PLEOSDRAFT_1103731 (IgGFc_binding domain-containing protein), Pleurotus ostreatus

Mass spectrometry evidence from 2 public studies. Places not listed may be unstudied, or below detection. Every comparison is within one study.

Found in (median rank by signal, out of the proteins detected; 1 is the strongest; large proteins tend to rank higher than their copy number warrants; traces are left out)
* cultured cells — rank 940 of 3500 (2 studies, 630 to 1200)

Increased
* 70% glucose/30% xylose vs glucose only as carbon source — Pleurotus ostreatus mycelium grown in submerged culture — 6.6-fold (n=2)
* 30% glucose/70% xylose vs glucose only as carbon source — Pleurotus ostreatus mycelium grown in submerged culture — 9.2-fold (n=2)